Title: Sus scrofa GORASP2, Golgi reassembly stacking protein 2

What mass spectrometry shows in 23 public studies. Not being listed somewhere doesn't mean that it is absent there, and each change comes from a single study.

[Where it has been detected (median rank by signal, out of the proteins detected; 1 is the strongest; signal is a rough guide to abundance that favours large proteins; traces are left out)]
pancreatic ductal organoids | no. 1200 of 8300 (1 study)
cecum | no. 760 of 3500 (1 study)
liver | no. 1100 of 5600 (1 study)
IPEC-J2 cells | no. 690 of 2000 (1 study)
anterior pituitary cells | no. 1200 of 6400 (1 study)
IPEC-J2 cells (Sus scrofa with Salmonella enterica) | no. 760 of 2100 (1 study)
artery | no. 830 of 2100 (1 study)
distal colon | no. 1000 of 3200 (1 study)
pancreas | no. 1600 of 6500 (2 studies, 820 to 2400)
lung | no. 1400 of 4200 (2 studies, 1100 to 1600)
granulosa cells | no. 1400 of 4300 (1 study)
duodenum | no. 1400 of 3500 (1 study)
left ventricle | no. 1700 of 5000 (1 study)
lung | no. 1700 of 4600 (1 study)
airway leukocytes | no. 1200 of 2400 (1 study)
lung lower lobe | no. 1500 of 3200 (1 study)
stomach pylorus | no. 1500 of 3000 (1 study)
left atrium | no. 2000 of 5200 (1 study)
breast | no. 1300 of 2200 (1 study)
stomach fundus | no. 1400 of 2400 (1 study)
heart left ventricle | no. 1700 of 3500 (1 study)
endometrium | no. 2000 of 5100 (1 study)
right atrium | no. 2100 of 5200 (1 study)
lung upper lobe | no. 1600 of 2900 (1 study)
ileum | no. 1700 of 3300 (1 study)
right ventricle | no. 2200 of 5000 (1 study)
skeletal muscle | no. 1800 of 3000 (1 study)
peripheral blood mononuclear cells | no. 1800 of 2800 (1 study)
pituitary gland | no. 2900 of 6400 (1 study)
longissimus dorsi muscle | no. 2700 of 5100 (1 study)
kidney | no. 2200 of 3300 (1 study)
caudate nucleus | no. 2900 of 5100 (1 study)
cerebral cortex | no. 2900 of 4600 (1 study)

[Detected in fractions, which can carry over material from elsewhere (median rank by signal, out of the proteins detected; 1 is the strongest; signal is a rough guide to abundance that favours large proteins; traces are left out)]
gastric parietal cells, tubulovesicles | no. 350 of 2400 (1 study)
gastric parietal cells, stimulation-associated vesicles | no. 400 of 2400 (1 study)